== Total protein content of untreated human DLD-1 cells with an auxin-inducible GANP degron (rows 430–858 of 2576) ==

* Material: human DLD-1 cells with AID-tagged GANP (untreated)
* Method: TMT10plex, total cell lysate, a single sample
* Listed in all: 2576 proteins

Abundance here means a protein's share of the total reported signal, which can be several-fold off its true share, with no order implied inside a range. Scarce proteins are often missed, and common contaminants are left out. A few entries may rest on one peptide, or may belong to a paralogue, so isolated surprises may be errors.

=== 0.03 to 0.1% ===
gene	protein
ACAA1	3-ketoacyl-CoA thiolase, peroxisomal
ACADVL	Very long-chain specific acyl-CoA dehydrogenase, mitochondrial
ACAT1	Acetyl-CoA acetyltransferase, mitochondrial
ACTN1	Alpha-actinin-1
AIFM1	Apoptosis-inducing factor 1, mitochondrial
AIMP1	Aminoacyl tRNA synthase complex-interacting multifunctional protein 1
ANP32A	Acidic leucine-rich nuclear phosphoprotein 32 family member A
ANP32B	Acidic leucine-rich nuclear phosphoprotein 32 family member B
AP2B1	AP-2 complex subunit beta
API5	Apoptosis inhibitor 5
ARCN1	Coatomer subunit delta
ARPC2	Actin-related protein 2/3 complex subunit 2
ARPC3	Actin-related protein 2/3 complex subunit 3
ASPH	Aspartyl/asparaginyl beta-hydroxylase
ATP6V1A	V-type proton ATPase catalytic subunit A
ATXN2L	Ataxin-2-like protein
BANF1	Barrier-to-autointegration factor
BCLAF1	Bcl-2-associated transcription factor 1
BOP1	Ribosome biogenesis protein BOP1
BSG	Basigin
BUB3	Mitotic checkpoint protein BUB3
C1QBP	Complement component 1 Q subcomponent-binding protein, mitochondrial
CAPNS1	Calpain small subunit 1
CAST	Calpastatin
CBX5	Chromobox protein homolog 5
CCDC47	PAT complex subunit CCDC47
CDH1	Cadherin-1
CDK1	Cyclin-dependent kinase 1
COPB1	Coatomer subunit beta
COPB2	Coatomer subunit beta'
CORO1A	Coronin-1A
CRYZ	Quinone oxidoreductase
DAZAP1	DAZ-associated protein 1
DDX18	ATP-dependent RNA helicase DDX18
DDX21	Nucleolar RNA helicase 2
DDX39B	Spliceosome RNA helicase DDX39B
DDX3X	ATP-dependent RNA helicase DDX3X
DEK	Protein DEK
DIAPH1	Protein diaphanous homolog 1
DLD	Dihydrolipoyl dehydrogenase, mitochondrial
DLST	Dihydrolipoyllysine-residue succinyltransferase component of 2-oxoglutarate dehydrogenase complex, mitochondrial
DNAJA2	DnaJ homolog subfamily A member 2
DNM2	Dynamin-2
DRG1	Developmentally-regulated GTP-binding protein 1
EDF1	Endothelial differentiation-related factor 1
EIF2AK2	Interferon-induced, double-stranded RNA-activated protein kinase
EIF2S2	Eukaryotic translation initiation factor 2 subunit 2
EIF3D	Eukaryotic translation initiation factor 3 subunit D
EIF4H	Eukaryotic translation initiation factor 4H
EIF5B	Eukaryotic translation initiation factor 5B
ELAVL1	ELAV-like protein 1
EPB41L2	Band 4.1-like protein 2
FEN1	Flap endonuclease 1
FUBP3	Far upstream element-binding protein 3
G3BP1	Ras GTPase-activating protein-binding protein 1
GDI2	Rab GDP dissociation inhibitor beta
GNB1	Guanine nucleotide-binding protein G(I)/G(S)/G(T) subunit beta-1
GNL3	Guanine nucleotide-binding protein-like 3
GSN	Gelsolin
GTF2I	General transcription factor II-I
H1-2	Histone H1.2
H1-4	Histone H1.4
H2AZ1	Histone H2A.Z
HADHB	Trifunctional enzyme subunit beta, mitochondrial
HMGB2	High mobility group protein B2
HSD17B10	3-hydroxyacyl-CoA dehydrogenase type-2
IGF2R	Cation-independent mannose-6-phosphate receptor
IQGAP1	Ras GTPase-activating-like protein IQGAP1
ITGA6	Integrin alpha-6
KHDRBS1	KH domain-containing, RNA-binding, signal transduction-associated protein 1
LIMA1	LIM domain and actin-binding protein 1
LMAN1	Protein ERGIC-53
LMAN2	Vesicular integral-membrane protein VIP36
LMO7	LIM domain only protein 7
MAPRE1	Microtubule-associated protein RP/EB family member 1
MTREX	Exosome RNA helicase MTR4
MYH10	Myosin-10
MYO1B	Unconventional myosin-Ib
MYO6	Unconventional myosin-VI
NACA	Nascent polypeptide-associated complex subunit alpha, muscle-specific form
NDUFS1	NADH-ubiquinone oxidoreductase 75 kDa subunit, mitochondrial
NHERF1	Na(+)/H(+) exchange regulatory cofactor NHE-RF1
NOC2L	Nucleolar complex protein 2 homolog
NOP56	Nucleolar protein 56
NSF	Vesicle-fusing ATPase
NSUN2	RNA cytosine C(5)-methyltransferase NSUN2
NUDT21	Cleavage and polyadenylation specificity factor subunit 5
NUMA1	Nuclear mitotic apparatus protein 1
NUP50	Nuclear pore complex protein Nup50
NUP93	Nuclear pore complex protein Nup93
PABPC4	Polyadenylate-binding protein 4
PAK2	Serine/threonine-protein kinase PAK 2
PCBP2	Poly(rC)-binding protein 2
PDLIM1	PDZ and LIM domain protein 1
PFKP	ATP-dependent 6-phosphofructokinase, platelet type
PKP2	Plakophilin-2
PKP3	Plakophilin-3
PLS3	Plastin-3
PNPT1	Polyribonucleotide nucleotidyltransferase 1, mitochondrial
PPID	Peptidyl-prolyl cis-trans isomerase D
PPIF	Peptidyl-prolyl cis-trans isomerase F, mitochondrial
PRMT1	Protein arginine N-methyltransferase 1
PRPF40A	Pre-mRNA-processing factor 40 homolog A
PRPF6	Pre-mRNA-processing factor 6
PSIP1	PC4 and SFRS1-interacting protein
PSMA2	Proteasome subunit alpha type-2
PSMA3	Proteasome subunit alpha type-3
PSMB1	Proteasome subunit beta type-1
PSMB6	Proteasome subunit beta type-6
PSMC1	26S proteasome regulatory subunit 4
PSMD4	26S proteasome non-ATPase regulatory subunit 4
PSMD7	26S proteasome non-ATPase regulatory subunit 7
PSPC1	Paraspeckle component 1
PYCR1	Pyrroline-5-carboxylate reductase 1, mitochondrial
RAB1A	Ras-related protein Rab-1A
RAB1B	Ras-related protein Rab-1B
RALY	RNA-binding protein Raly
RANBP2	E3 SUMO-protein ligase RanBP2
RBM39	RNA-binding protein 39
RBMX	RNA-binding motif protein, X chromosome
RCC2	Protein RCC2
RNH1	Ribonuclease inhibitor
RPL14	Large ribosomal subunit protein eL14
RPL35A	Large ribosomal subunit protein eL33
RPL37A	Large ribosomal subunit protein eL43
RPN2	Dolichyl-diphosphooligosaccharide--protein glycosyltransferase subunit 2
RPS17	Small ribosomal subunit protein eS17
RPS23	Small ribosomal subunit protein uS12
RPS24	Small ribosomal subunit protein eS24
RPS26	Small ribosomal subunit protein eS26
RPS27A	Ubiquitin-ribosomal protein eS31 fusion protein
SARNP	SAP domain-containing ribonucleoprotein
SART3	Spliceosome associated factor 3, U4/U6 recycling protein
SF1	Splicing factor 1
SF3A1	Splicing factor 3A subunit 1
SGPL1	Sphingosine-1-phosphate lyase 1
SLC12A2	Solute carrier family 12 member 2
SLC25A6	ADP/ATP translocase 3
SMARCA5	SWI/SNF-related matrix-associated actin-dependent regulator of chromatin subfamily A member 5
SNRPA1	U2 small nuclear ribonucleoprotein A'
SNRPF	Small nuclear ribonucleoprotein F
SQSTM1	Sequestosome-1
SRP14	Signal recognition particle 14 kDa protein
SRP72	Signal recognition particle subunit SRP72
SRP9	Signal recognition particle 9 kDa protein
SRSF9	Serine/arginine-rich splicing factor 9
STAT1	Signal transducer and activator of transcription 1-alpha/beta
STUB1	E3 ubiquitin-protein ligase CHIP
TCOF1	Treacle protein
THRAP3	Thyroid hormone receptor-associated protein 3
TJP1	Tight junction protein 1
TJP2	Tight junction protein 2
TMOD3	Tropomodulin-3
TNPO1	Transportin-1
TOP1	DNA topoisomerase 1
TUBA1C	Tubulin alpha-1C chain
TXNL1	Thioredoxin-like protein 1
U2AF2	Splicing factor U2AF 65 kDa subunit
UBR4	E3 ubiquitin-protein ligase UBR4
USP14	Ubiquitin carboxyl-terminal hydrolase 14
USP5	Ubiquitin carboxyl-terminal hydrolase 5
VAPB	Vesicle-associated membrane protein-associated protein B/C
VDAC3	Non-selective voltage-gated ion channel VDAC3
WARS1	Tryptophan--tRNA ligase, cytoplasmic
YWHAB	14-3-3 protein beta/alpha

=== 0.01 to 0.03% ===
gene name	description
ABCF1	ATP-binding cassette sub-family F member 1
ABCF2	ATP-binding cassette sub-family F member 2
ACTG1	Actin, cytoplasmic 2
ACTL6A	Actin-like protein 6A
ADD1	Alpha-adducin
ADD3	Gamma-adducin
ADNP	Activity-dependent neuroprotector homeobox protein
AFG3L2	Mitochondrial inner membrane m-AAA protease component AFG3L2
AIMP2	Aminoacyl tRNA synthase complex-interacting multifunctional protein 2
ANP32E	Acidic leucine-rich nuclear phosphoprotein 32 family member E
AP2A1	AP-2 complex subunit alpha-1
AP2M1	AP-2 complex subunit mu
ARF4	ADP-ribosylation factor 4
ARID1A	AT-rich interactive domain-containing protein 1A
ARPC4	Actin-related protein 2/3 complex subunit 4
ARPC5	Actin-related protein 2/3 complex subunit 5
ARPC5L	Actin-related protein 2/3 complex subunit 5-like protein
ATP5F1D	ATP synthase F(1) complex subunit delta, mitochondrial
ATP6V1B2	V-type proton ATPase subunit B, brain isoform
BAG2	BAG family molecular chaperone regulator 2
BAG3	BAG family molecular chaperone regulator 3
BAG6	Large proline-rich protein BAG6
BLVRB	Flavin reductase (NADPH)
CAPZA2	F-actin-capping protein subunit alpha-2
CBX1	Chromobox protein homolog 1
CCAR1	Cell division cycle and apoptosis regulator protein 1
CD2AP	CD2-associated protein
CD59	CD59 glycoprotein
CEBPZ	CCAAT/enhancer-binding protein zeta
CGN	Cingulin
CHCHD3	MICOS complex subunit MIC19
CHD4	Chromodomain-helicase-DNA-binding protein 4
CHERP	Calcium homeostasis endoplasmic reticulum protein
CKAP5	Cytoskeleton-associated protein 5
CLIC4	Chloride intracellular channel protein 4
CLIP1	CAP-Gly domain-containing linker protein 1
CLPX	ATP-dependent clpX-like chaperone, mitochondrial
CLTA	Clathrin light chain A
CLTB	Clathrin light chain B
CNN3	Calponin-3
CNP	2',3'-cyclic-nucleotide 3'-phosphodiesterase
COLGALT1	Procollagen galactosyltransferase 1
COPG1	Coatomer subunit gamma-1
CORO1B	Coronin-1B
CSNK2A1	Casein kinase II subunit alpha
CSNK2B	Casein kinase II subunit beta
CSRP1	Cysteine and glycine-rich protein 1
CSTF3	Cleavage stimulation factor subunit 3
CTNNBL1	Beta-catenin-like protein 1
CUL3	Cullin-3
CYB5R3	NADH-cytochrome b5 reductase 3
DBNL	Drebrin-like protein
DCTN1	Dynactin subunit 1
DCTN2	Dynactin subunit 2
DDX27	Probable ATP-dependent RNA helicase DDX27
DDX42	ATP-dependent RNA helicase DDX42
DDX6	Probable ATP-dependent RNA helicase DDX6
DECR1	2,4-dienoyl-CoA reductase [(3E)-enoyl-CoA-producing], mitochondrial
DHCR7	7-dehydrocholesterol reductase
DIS3	Exosome complex exonuclease RRP44
DKC1	H/ACA ribonucleoprotein complex subunit DKC1
DLAT	Dihydrolipoyllysine-residue acetyltransferase component of pyruvate dehydrogenase complex, mitochondrial
DNAJA1	DnaJ homolog subfamily A member 1
DNAJB1	DnaJ homolog subfamily B member 1
DNAJB11	DnaJ homolog subfamily B member 11
DNAJC2	DnaJ homolog subfamily C member 2
DNAJC8	DnaJ homolog subfamily C member 8
DNM1L	Dynamin-1-like protein
DPYSL3	Dihydropyrimidinase-related protein 3
DYNC1I2	Cytoplasmic dynein 1 intermediate chain 2
DYNC1LI1	Cytoplasmic dynein 1 light intermediate chain 1
DYNC1LI2	Cytoplasmic dynein 1 light intermediate chain 2
EBNA1BP2	Probable rRNA-processing protein EBP2
EIF3F	Eukaryotic translation initiation factor 3 subunit F
EIF3G	Eukaryotic translation initiation factor 3 subunit G
EIF3H	Eukaryotic translation initiation factor 3 subunit H
EIF5A	Eukaryotic translation initiation factor 5A-1
ELAC2	Zinc phosphodiesterase ELAC protein 2
ELOB	Elongin-B
ELOC	Elongin-C
ERLIN2	Erlin-2
ETF1	Eukaryotic peptide chain release factor subunit 1
EVPL	Envoplakin
F11R	Junctional adhesion molecule A
FAM83H	Protein FAM83H
FARSA	Phenylalanine--tRNA ligase alpha subunit
FHL2	Four and a half LIM domains protein 2
FLII	Protein flightless-1 homolog
FSCN1	Fascin
FTSJ3	pre-rRNA 2'-O-ribose RNA methyltransferase FTSJ3
FXR1	RNA-binding protein FXR1
G3BP2	Ras GTPase-activating protein-binding protein 2
GEMIN5	Gem-associated protein 5
GGH	Gamma-glutamyl hydrolase
GNB2	Guanine nucleotide-binding protein G(I)/G(S)/G(T) subunit beta-2
GRWD1	Glutamate-rich WD repeat-containing protein 1
GSPT1	Eukaryotic peptide chain release factor GTP-binding subunit ERF3A
GTF2F2	General transcription factor IIF subunit 2
GTPBP4	GTP-binding protein 4
HARS1	Histidine--tRNA ligase, cytoplasmic
HCFC1	Host cell factor 1
HEATR1	HEAT repeat-containing protein 1
HELLS	Lymphoid-specific helicase
HEXB	Beta-hexosaminidase subunit beta
HMGB3	High mobility group protein B3
HNRNPH2	Heterogeneous nuclear ribonucleoprotein H2
HNRNPR	Heterogeneous nuclear ribonucleoprotein R
HNRNPUL1	Heterogeneous nuclear ribonucleoprotein U-like protein 1
HP1BP3	Heterochromatin protein 1-binding protein 3
HSDL2	Hydroxysteroid dehydrogenase-like protein 2
ILK	Scaffold protein ILK
ILKAP	Integrin-linked kinase-associated serine/threonine phosphatase 2C
INF2	Inverted formin-2
IPO4	Importin-4
ITGAV	Integrin alpha-V
ITPR3	Inositol 1,4,5-trisphosphate-gated calcium channel ITPR3
JPT2	Jupiter microtubule associated homolog 2
KDM1A	Lysine-specific histone demethylase 1A
KLC1	Kinesin light chain 1
LAD1	Ladinin-1
LARS1	Leucine--tRNA ligase, cytoplasmic
LBR	Delta(14)-sterol reductase LBR
LIG1	DNA ligase 1
LRRC47	Leucine-rich repeat-containing protein 47
LSR	Lipolysis-stimulated lipoprotein receptor
LUC7L2	Putative RNA-binding protein Luc7-like 2
MCCC2	Methylcrotonoyl-CoA carboxylase beta chain, mitochondrial
ME2	NAD-dependent malic enzyme, mitochondrial
METAP1	Methionine aminopeptidase 1
METAP2	Methionine aminopeptidase 2
MOV10	Helicase MOV-10
MRTO4	mRNA turnover protein 4 homolog
MTHFD1L	Monofunctional C1-tetrahydrofolate synthase, mitochondrial
MTHFD2	Bifunctional methylenetetrahydrofolate dehydrogenase/cyclohydrolase, mitochondrial
MVP	Major vault protein
MYBBP1A	Myb-binding protein 1A
MYO1D	Unconventional myosin-Id
NAT10	RNA cytidine acetyltransferase
NCAPD2	Condensin complex subunit 1
NCAPH	Condensin complex subunit 2
NCBP1	Nuclear cap-binding protein subunit 1
NCKAP1	Nck-associated protein 1
NDUFV1	NADH dehydrogenase [ubiquinone] flavoprotein 1, mitochondrial
NIBAN2	Protein Niban 2
NME1	Nucleoside diphosphate kinase A
NOP2	28S rRNA (cytosine(4447)-C(5))-methyltransferase
NOP58	Nucleolar protein 58
NSFL1C	NSFL1 cofactor p47
NT5E	5'-nucleotidase
NUP155	Nuclear pore complex protein Nup155
NUP210	Nuclear pore membrane glycoprotein 210
NUP214	Nuclear pore complex protein Nup214
OGDH	2-oxoglutarate dehydrogenase complex component E1
P4HA1	Prolyl 4-hydroxylase subunit alpha-1
PABPC1	Polyadenylate-binding protein 1
PABPN1	Polyadenylate-binding protein 2
PACSIN2	Protein kinase C and casein kinase substrate in neurons protein 2
PAFAH1B1	Platelet-activating factor acetylhydrolase IB subunit beta
PARP14	Protein mono-ADP-ribosyltransferase PARP14
PDAP1	28 kDa heat- and acid-stable phosphoprotein
PDCD11	Protein RRP5 homolog
PDHB	Pyruvate dehydrogenase E1 component subunit beta, mitochondrial
PDS5A	Sister chromatid cohesion protein PDS5 homolog A
PES1	Pescadillo homolog
PFDN2	Prefoldin subunit 2
PGAM5	Serine/threonine-protein phosphatase PGAM5, mitochondrial
PHF6	PHD finger protein 6
PLOD3	Multifunctional procollagen lysine hydroxylase and glycosyltransferase LH3
PLS1	Plastin-1
PLXNB2	Plexin-B2
PNN	Pinin
POLR1A	DNA-directed RNA polymerase I subunit RPA1
POLR2A	DNA-directed RNA polymerase II subunit RPB1
POLR2B	DNA-directed RNA polymerase II subunit RPB2
PPIL1	Peptidyl-prolyl cis-trans isomerase-like 1
PPM1G	Protein phosphatase 1G
PPP1CB	Serine/threonine-protein phosphatase PP1-beta catalytic subunit
PPP1R12A	Protein phosphatase 1 regulatory subunit 12A
PPP2R2A	Serine/threonine-protein phosphatase 2A 55 kDa regulatory subunit B alpha isoform
PRKAR1A	cAMP-dependent protein kinase type I-alpha regulatory subunit
PRKAR2A	cAMP-dependent protein kinase type II-alpha regulatory subunit
PRPF4	U4/U6 small nuclear ribonucleoprotein Prp4
PRPS2	Ribose-phosphate pyrophosphokinase 2
PSMD14	26S proteasome non-ATPase regulatory subunit 14
RAB2A	Ras-related protein Rab-2A
RAD50	DNA repair protein RAD50
RAE1	mRNA export factor RAE1
RBBP7	Histone-binding protein RBBP7
RBM17	Splicing factor 45
RBM3	RNA-binding protein 3
RDX	Radixin
RECQL	ATP-dependent DNA helicase Q1
RFC2	Replication factor C subunit 2
RFC4	Replication factor C subunit 4
RHOA	Transforming protein RhoA
RPAP3	RNA polymerase II-associated protein 3
RRP12	RRP12-like protein
RRP1B	Ribosomal RNA processing protein 1 homolog B
RRP9	U3 small nucleolar RNA-interacting protein 2
RTF1	RNA polymerase-associated protein RTF1 homolog
SAFB	Scaffold attachment factor B1
SAFB2	Scaffold attachment factor B2
SAP18	Histone deacetylase complex subunit SAP18
SCRIB	Protein scribble homolog
SDCBP	Syntenin-1
SEC16A	Protein transport protein Sec16A
SEC61B	Protein transport protein Sec61 subunit beta
SEC62	Translocation protein SEC62
SEPTIN11	Septin-11
SERBP1	SERPINE1 mRNA-binding protein 1
SF3A3	Splicing factor 3A subunit 3
SF3B6	Splicing factor 3B subunit 6
SHMT1	Serine hydroxymethyltransferase, cytosolic
SHTN1	Shootin-1
SKP1	S-phase kinase-associated protein 1
SLC25A13	Electrogenic aspartate/glutamate antiporter SLC25A13, mitochondrial
SLC35B2	Adenosine 3'-phospho 5'-phosphosulfate transporter 1
SMU1	WD40 repeat-containing protein SMU1
SNRNP40	U5 small nuclear ribonucleoprotein 40 kDa protein
SNRNP70	U1 small nuclear ribonucleoprotein 70 kDa
SNW1	SNW domain-containing protein 1
SNX3	Sorting nexin-3
SON	Protein SON
SRPRA	Signal recognition particle receptor subunit alpha
SRPRB	Signal recognition particle receptor subunit beta
SRSF10	Serine/arginine-rich splicing factor 10
SRSF11	Serine/arginine-rich splicing factor 11
SRSF2	Serine/arginine-rich splicing factor 2
SSR4	Translocon-associated protein subunit delta
STT3A	Dolichyl-diphosphooligosaccharide--protein glycosyltransferase subunit STT3A
STT3B	Dolichyl-diphosphooligosaccharide--protein glycosyltransferase subunit STT3B
SUPT5H	Transcription elongation factor SPT5
SUPT6H	Transcription elongation factor SPT6
TAF15	TATA-binding protein-associated factor 2N
TBL3	Transducin beta-like protein 3
TCEA1	Transcription elongation factor A protein 1
TCERG1	Transcription elongation regulator 1
TECR	Very-long-chain enoyl-CoA reductase
TIMM13	Mitochondrial import inner membrane translocase subunit Tim13
TNKS1BP1	182 kDa tankyrase-1-binding protein
TOP2B	DNA topoisomerase 2-beta
TOR1AIP1	Torsin-1A-interacting protein 1
TRA2A	Transformer-2 protein homolog alpha
TRIM25	E3 ubiquitin/ISG15 ligase TRIM25
TUBB3	Tubulin beta-3 chain
TUBB6	Tubulin beta-6 chain
TWF1	Twinfilin-1
U2SURP	U2 snRNP-associated SURP motif-containing protein
UBAP2L	Ubiquitin-associated protein 2-like
UBE2I	SUMO-conjugating enzyme UBC9
UBTF	Nucleolar transcription factor 1
USP7	Ubiquitin carboxyl-terminal hydrolase 7
UTP20	Small subunit processome component 20 homolog
UTRN	Utrophin
VASP	Vasodilator-stimulated phosphoprotein
WDR43	WD repeat-containing protein 43
WDR5	WD repeat-containing protein 5
YBX1	Y-box-binding protein 1
YTHDF2	YTH domain-containing family protein 2
ZC3H14	Zinc finger CCCH domain-containing protein 14
ZC3HAV1	Zinc finger CCCH-type antiviral protein 1
ZFR	Zinc finger RNA-binding protein
ZNF326	DBIRD complex subunit ZNF326
ZYX	Zyxin